**Arabidopsis thaliana U-box domain-containing protein 2 (PUB2) [Q5XEZ8]**

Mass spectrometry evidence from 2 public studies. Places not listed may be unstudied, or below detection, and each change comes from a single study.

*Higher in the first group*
  ciaf1-1 mutant vs wild type Col-0 [leaves of mature rosette of Arabidopsis thaliana]: 1.3× (n=2)

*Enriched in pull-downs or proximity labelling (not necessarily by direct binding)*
  YFP-RH3 pull-down vs untransformed control, Pst DC3000 hrcC- inoculated [anti-GFP pull-downs from leaves of adult Arabidopsis thaliana plants inoculated with Pseudomonas syringae pv. tomato DC3000 hrcC-]: quantified only in RH3 hrcC- (n=3)
  YFP-RH3 pull-down vs untransformed control, Pst DC3000 (HopZ1a) inoculated [anti-GFP pull-downs from leaves of adult Arabidopsis thaliana plants inoculated with Pseudomonas syringae pv. tomato DC3000 (HopZ1a)]: quantified only in RH3 HopZ1a (n=3)